== gpmA (2,3-bisphosphoglycerate-dependent phosphoglycerate mutase) in Rhizobium favelukesii ==

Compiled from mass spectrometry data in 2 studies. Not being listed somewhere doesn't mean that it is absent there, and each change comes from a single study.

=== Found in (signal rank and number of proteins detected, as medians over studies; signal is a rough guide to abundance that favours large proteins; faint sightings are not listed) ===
- cultured cells | no. 540 of 3300 (1 study)

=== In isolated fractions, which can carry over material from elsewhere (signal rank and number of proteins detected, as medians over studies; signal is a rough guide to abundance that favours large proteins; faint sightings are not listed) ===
- cultured cells, cytosol | no. 170 of 1800 (1 study)
- cultured cells, membranes | no. 260 of 2800 (1 study)